GBE1 1,4-alpha-glucan branching enzyme 1, Chlorocebus sabaeus

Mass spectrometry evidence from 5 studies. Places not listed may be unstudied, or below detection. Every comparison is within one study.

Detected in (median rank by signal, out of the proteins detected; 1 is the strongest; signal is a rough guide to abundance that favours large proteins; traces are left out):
  Vero E6 cells — no. 770 of 5100 (2 studies, 390 to 1100)
  Vero E6 cells (Chlorocebus sabaeus with Severe acute respiratory syndrome coronavirus 2) — no. 830 of 4300 (4 studies, 710 to 970)
  COS-7 cells — no. 2000 of 7900 (1 study)